Rattus norvegicus LOC497940, Similar to RIKEN cDNA 2810408A11

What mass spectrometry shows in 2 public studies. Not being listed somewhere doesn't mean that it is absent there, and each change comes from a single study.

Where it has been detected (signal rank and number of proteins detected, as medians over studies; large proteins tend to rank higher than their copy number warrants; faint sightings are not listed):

- skeletal muscle  rank 88 of 3400 (1 study)
- spermatids  rank 1400 of 4200 (1 study)
- spermatocytes  rank 1700 of 4300 (1 study)

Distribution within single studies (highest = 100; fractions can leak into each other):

- skeletal muscle 100, testis 2

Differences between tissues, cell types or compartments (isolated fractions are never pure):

- testis vs kidney, in Rattus norvegicus: quantified only in testis (n=4)